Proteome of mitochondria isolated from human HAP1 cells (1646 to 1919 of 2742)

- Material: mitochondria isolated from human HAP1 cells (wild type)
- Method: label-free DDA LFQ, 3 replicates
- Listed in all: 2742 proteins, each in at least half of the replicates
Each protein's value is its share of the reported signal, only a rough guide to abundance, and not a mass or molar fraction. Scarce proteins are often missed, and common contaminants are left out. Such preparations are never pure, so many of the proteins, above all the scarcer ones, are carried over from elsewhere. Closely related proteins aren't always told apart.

| Rank | Symbol | Abundance (ppm) | Seen in |
| --- | --- | --- | --- |
| 1646 | GLO1 | 54 | 3/3 |
| 1647 | MTFR2 | 54 | 3/3 |
| 1648 | KDSR | 54 | 3/3 |
| 1649 | LARS1 | 54 | 3/3 |
| 1650 | SDCBP | 54 | 3/3 |
| 1651 | SLC25A17 | 54 | 3/3 |
| 1652 | ARPC2 | 54 | 3/3 |
| 1653 | PEX12 | 54 | 3/3 |
| 1654 | COX18 | 54 | 3/3 |
| 1655 | CYFIP1 | 53 | 3/3 |
| 1656 | MTG1 | 53 | 3/3 |
| 1657 | RUSF1 | 53 | 2/3 |
| 1658 | ALKBH1 | 53 | 3/3 |
| 1659 | TPM4 | 53 | 3/3 |
| 1660 | TLN1 | 53 | 3/3 |
| 1661 | SRP72 | 53 | 3/3 |
| 1662 | CPD | 53 | 3/3 |
| 1663 | NSUN4 | 53 | 3/3 |
| 1664 | ATP6V1D | 53 | 3/3 |
| 1665 | RDH14 | 53 | 3/3 |
| 1666 | PFKP | 53 | 3/3 |
| 1667 | TBCD | 53 | 3/3 |
| 1668 | SLC7A2 | 53 | 3/3 |
| 1669 | MCUB | 53 | 3/3 |
| 1670 | REEP6 | 53 | 3/3 |
| 1671 | TM9SF4 | 52 | 3/3 |
| 1672 | ANP32E | 52 | 3/3 |
| 1673 | NAA50 | 52 | 3/3 |
| 1674 | DLG3 | 52 | 3/3 |
| 1675 | UBE2G2 | 52 | 3/3 |
| 1676 | CD99L2 | 52 | 3/3 |
| 1677 | MYO1C | 52 | 3/3 |
| 1678 | NUDT9 | 52 | 3/3 |
| 1679 | TUBG1/TUBG2 | 52 | 3/3 |
| 1680 | RRM1 | 52 | 3/3 |
| 1681 | PDP1 | 52 | 3/3 |
| 1682 | HDAC1 | 52 | 3/3 |
| 1683 | ESD | 52 | 3/3 |
| 1684 | MLYCD | 52 | 3/3 |
| 1685 | ESYT2 | 52 | 3/3 |
| 1686 | STAG2 | 52 | 3/3 |
| 1687 | STXBP1 | 52 | 3/3 |
| 1688 | MTNAP1 | 52 | 3/3 |
| 1689 | SLC39A10 | 52 | 3/3 |
| 1690 | ASAH1 | 51 | 3/3 |
| 1691 | CADM4 | 51 | 3/3 |
| 1692 | U2AF2 | 51 | 3/3 |
| 1693 | GOT1 | 51 | 3/3 |
| 1694 | ANKLE2 | 51 | 3/3 |
| 1695 | SEC23A | 51 | 3/3 |
| 1696 | OTUB1 | 51 | 3/3 |
| 1697 | MCM6 | 51 | 3/3 |
| 1698 | TGFBR1 | 51 | 2/3 |
| 1699 | MCAM | 51 | 3/3 |
| 1700 | SLC35A2 | 51 | 3/3 |
| 1701 | HMGA2 | 51 | 3/3 |
| 1702 | AGPAT5 | 51 | 3/3 |
| 1703 | RP2 | 51 | 3/3 |
| 1704 | GOSR1 | 50 | 3/3 |
| 1705 | NUCB2 | 50 | 3/3 |
| 1706 | ARHGAP1 | 50 | 3/3 |
| 1707 | GSPT1/GSPT2 | 50 | 3/3 |
| 1708 | ARPC3 | 50 | 3/3 |
| 1709 | NCAPH | 50 | 3/3 |
| 1710 | POGLUT2 | 50 | 3/3 |
| 1711 | DTD1 | 50 | 3/3 |
| 1712 | DYNC1I2 | 50 | 3/3 |
| 1713 | IGF2BP3 | 50 | 3/3 |
| 1714 | SLC25A38 | 50 | 2/3 |
| 1715 | PSMD3 | 50 | 3/3 |
| 1716 | PSMD7 | 50 | 3/3 |
| 1717 | LONP2 | 50 | 3/3 |
| 1718 | SUOX | 50 | 3/3 |
| 1719 | ACAD8 | 50 | 3/3 |
| 1720 | RAB23 | 50 | 3/3 |
| 1721 | MOB1B/MOB1A | 50 | 3/3 |
| 1722 | GTPBP4 | 50 | 3/3 |
| 1723 | CD47 | 50 | 2/3 |
| 1724 | ALG6 | 50 | 3/3 |
| 1725 | RRM2 | 50 | 3/3 |
| 1726 | NGRN | 50 | 3/3 |
| 1727 | ATP6V1H | 50 | 3/3 |
| 1728 | WLS | 50 | 3/3 |
| 1729 | PRMT5 | 50 | 3/3 |
| 1730 | MT-ND4 | 50 | 2/3 |
| 1731 | SLC27A4 | 50 | 3/3 |
| 1732 | SOX2 | 50 | 3/3 |
| 1733 | SAFB | 49 | 3/3 |
| 1734 | ICMT | 49 | 3/3 |
| 1735 | NUP133 | 49 | 3/3 |
| 1736 | TALDO1 | 49 | 3/3 |
| 1737 | ATP6V0A2 | 49 | 3/3 |
| 1738 | SF1 | 49 | 3/3 |
| 1739 | NUDT8 | 49 | 2/3 |
| 1740 | EIF4H | 49 | 3/3 |
| 1741 | STK26 | 49 | 3/3 |
| 1742 | CHD4 | 49 | 3/3 |
| 1743 | TNFRSF10B | 49 | 3/3 |
| 1744 | CDC73 | 49 | 2/3 |
| 1745 | CORO1B | 48 | 3/3 |
| 1746 | CCDC134 | 48 | 3/3 |
| 1747 | SIRT5 | 48 | 3/3 |
| 1748 | GAA | 48 | 3/3 |
| 1749 | SRP68 | 48 | 3/3 |
| 1750 | PRRC2C | 48 | 3/3 |
| 1751 | TEX264 | 48 | 3/3 |
| 1752 | FUCA1 | 48 | 3/3 |
| 1753 | NUMA1 | 48 | 3/3 |
| 1754 | STAM | 48 | 3/3 |
| 1755 | MAGED2 | 48 | 3/3 |
| 1756 | HSD17B7 | 48 | 3/3 |
| 1757 | COA5 | 48 | 3/3 |
| 1758 | DNAJC10 | 48 | 3/3 |
| 1759 | CENPV | 48 | 3/3 |
| 1760 | UHRF1 | 48 | 3/3 |
| 1761 | PCCA | 48 | 3/3 |
| 1762 | LIG3 | 48 | 3/3 |
| 1763 | IST1 | 47 | 3/3 |
| 1764 | ADAM10 | 47 | 3/3 |
| 1765 | NME6 | 47 | 2/3 |
| 1766 | XRN2 | 47 | 3/3 |
| 1767 | CORO1C | 47 | 3/3 |
| 1768 | ASNS | 47 | 3/3 |
| 1769 | TXLNG | 47 | 3/3 |
| 1770 | NPC2 | 47 | 3/3 |
| 1771 | PLXNB2 | 47 | 3/3 |
| 1772 | NOP58 | 47 | 3/3 |
| 1773 | LAMTOR4 | 47 | 2/3 |
| 1774 | MPG | 46 | 3/3 |
| 1775 | EIF3H | 46 | 3/3 |
| 1776 | NDC1 | 46 | 3/3 |
| 1777 | OLA1 | 46 | 3/3 |
| 1778 | TCIRG1 | 46 | 3/3 |
| 1779 | POFUT1 | 46 | 3/3 |
| 1780 | HARS1 | 46 | 3/3 |
| 1781 | QDPR | 46 | 3/3 |
| 1782 | PTDSS2 | 46 | 3/3 |
| 1783 | ACACA | 46 | 3/3 |
| 1784 | THEM6 | 46 | 2/3 |
| 1785 | CHID1 | 46 | 3/3 |
| 1786 | TMLHE | 45 | 3/3 |
| 1787 | NDFIP1 | 45 | 2/3 |
| 1788 | AURKA | 45 | 3/3 |
| 1789 | SDHC | 45 | 2/3 |
| 1790 | JPT2 | 45 | 3/3 |
| 1791 | HDHD3 | 45 | 2/3 |
| 1792 | RNASET2 | 45 | 2/3 |
| 1793 | UBE2K | 45 | 3/3 |
| 1794 | GMPS | 45 | 3/3 |
| 1795 | SGPL1 | 45 | 3/3 |
| 1796 | PRKAR2A | 45 | 3/3 |
| 1797 | CDCA3 | 45 | 3/3 |
| 1798 | SNX3 | 45 | 3/3 |
| 1799 | SF3A1 | 45 | 3/3 |
| 1800 | PSMC2 | 45 | 3/3 |
| 1801 | STIM1 | 45 | 3/3 |
| 1802 | TMEM209 | 45 | 3/3 |
| 1803 | ACP1 | 45 | 3/3 |
| 1804 | ODF2 | 45 | 3/3 |
| 1805 | GRWD1 | 45 | 3/3 |
| 1806 | DEK | 45 | 3/3 |
| 1807 | SMIM8 | 45 | 3/3 |
| 1808 | CPNE3 | 45 | 3/3 |
| 1809 | SLC25A16 | 45 | 2/3 |
| 1810 | AFG2A | 45 | 2/3 |
| 1811 | SKIC8 | 45 | 3/3 |
| 1812 | MTRES1 | 45 | 3/3 |
| 1813 | NAA15 | 45 | 3/3 |
| 1814 | ISCA2 | 45 | 2/3 |
| 1815 | ANO6 | 45 | 3/3 |
| 1816 | ADH5 | 45 | 3/3 |
| 1817 | MIF | 44 | 2/3 |
| 1818 | MTIF3 | 44 | 2/3 |
| 1819 | DSTN | 44 | 3/3 |
| 1820 | USP14 | 44 | 3/3 |
| 1821 | QTRT2 | 44 | 3/3 |
| 1822 | MOSPD2 | 44 | 3/3 |
| 1823 | ITPR3 | 44 | 3/3 |
| 1824 | GOLGA7 | 44 | 3/3 |
| 1825 | CCDC124 | 44 | 3/3 |
| 1826 | ACSS1 | 44 | 2/3 |
| 1827 | HSD17B8 | 44 | 3/3 |
| 1828 | RARS1 | 44 | 3/3 |
| 1829 | NUFIP2 | 44 | 3/3 |
| 1830 | GPAT4 | 44 | 3/3 |
| 1831 | CTPS1 | 44 | 3/3 |
| 1832 | NLN | 44 | 3/3 |
| 1833 | LYAR | 44 | 3/3 |
| 1834 | BPHL | 44 | 3/3 |
| 1835 | CYBA | 44 | 3/3 |
| 1836 | TRIM25 | 44 | 3/3 |
| 1837 | NAAA | 44 | 3/3 |
| 1838 | METTL9 | 44 | 3/3 |
| 1839 | SF3A3 | 44 | 3/3 |
| 1840 | HNRNPH3 | 44 | 3/3 |
| 1841 | ATP6V1C1 | 44 | 3/3 |
| 1842 | GDPD1 | 44 | 3/3 |
| 1843 | TXNDC17 | 44 | 3/3 |
| 1844 | PSPC1 | 44 | 3/3 |
| 1845 | PAK2/PAK1 | 43 | 3/3 |
| 1846 | TMOD3 | 43 | 3/3 |
| 1847 | YTHDF2 | 43 | 3/3 |
| 1848 | LIN28A | 43 | 3/3 |
| 1849 | REXO2 | 43 | 3/3 |
| 1850 | PSME3 | 43 | 3/3 |
| 1851 | POMK | 43 | 3/3 |
| 1852 | CDV3 | 43 | 3/3 |
| 1853 | TMX3 | 43 | 3/3 |
| 1854 | RAB9A | 43 | 3/3 |
| 1855 | DDX39A | 43 | 3/3 |
| 1856 | UBAC2 | 43 | 3/3 |
| 1857 | NPLOC4 | 43 | 3/3 |
| 1858 | ACAD11 | 43 | 3/3 |
| 1859 | EEF1E1 | 43 | 3/3 |
| 1860 | TASOR | 42 | 3/3 |
| 1861 | MCUR1 | 42 | 3/3 |
| 1862 | RNPS1 | 42 | 3/3 |
| 1863 | KAT6A | 42 | 2/3 |
| 1864 | HSPA14 | 42 | 3/3 |
| 1865 | SEC31A | 42 | 3/3 |
| 1866 | NOTCH2 | 42 | 3/3 |
| 1867 | ACBD5 | 42 | 3/3 |
| 1868 | OGDHL | 42 | 3/3 |
| 1869 | MAN2B1 | 42 | 3/3 |
| 1870 | MCEE | 42 | 3/3 |
| 1871 | ODR4 | 42 | 3/3 |
| 1872 | ZW10 | 42 | 3/3 |
| 1873 | NOP2 | 42 | 3/3 |
| 1874 | RIF1 | 42 | 3/3 |
| 1875 | TMEM41A | 42 | 3/3 |
| 1876 | AGPAT1 | 42 | 3/3 |
| 1877 | TYW1/TYW1B | 42 | 3/3 |
| 1878 | RPA3 | 42 | 3/3 |
| 1879 | MCM5 | 42 | 3/3 |
| 1880 | UGP2 | 42 | 3/3 |
| 1881 | COQ4 | 41 | 3/3 |
| 1882 | NFXL1 | 41 | 3/3 |
| 1883 | ADCK1 | 41 | 3/3 |
| 1884 | PKN2 | 41 | 3/3 |
| 1885 | SDHAF2 | 41 | 3/3 |
| 1886 | SFXN5 | 41 | 3/3 |
| 1887 | HK2 | 41 | 3/3 |
| 1888 | FLNB | 41 | 3/3 |
| 1889 | ATXN10 | 41 | 3/3 |
| 1890 | PFDN5 | 41 | 3/3 |
| 1891 | PANX1 | 41 | 3/3 |
| 1892 | ERAP1 | 41 | 3/3 |
| 1893 | TFG | 41 | 3/3 |
| 1894 | LSM14A | 41 | 3/3 |
| 1895 | FAM98A | 41 | 3/3 |
| 1896 | UBIAD1 | 41 | 3/3 |
| 1897 | ENSA | 41 | 3/3 |
| 1898 | PALM3 | 41 | 3/3 |
| 1899 | HSPA4L | 41 | 3/3 |
| 1900 | MOV10 | 41 | 3/3 |
| 1901 | CLIC4 | 40 | 3/3 |
| 1902 | APP | 40 | 3/3 |
| 1903 | CLCN7 | 40 | 3/3 |
| 1904 | CTSC | 40 | 3/3 |
| 1905 | RFC4 | 40 | 3/3 |
| 1906 | TOR1AIP1 | 40 | 3/3 |
| 1907 | MTA2 | 40 | 3/3 |
| 1908 | MYOF | 40 | 3/3 |
| 1909 | PNP | 40 | 3/3 |
| 1910 | DNAJC8 | 40 | 3/3 |
| 1911 | DDX18 | 40 | 3/3 |
| 1912 | MPP1 | 40 | 3/3 |
| 1913 | CCDC86 | 40 | 2/3 |
| 1914 | UBA2 | 40 | 3/3 |
| 1915 | LRRC8C | 40 | 3/3 |
| 1916 | ACSF2 | 39 | 3/3 |
| 1917 | BOLA3 | 39 | 2/3 |
| 1918 | COPA | 39 | 3/3 |
| 1919 | BOLA2 | 39 | 2/3 |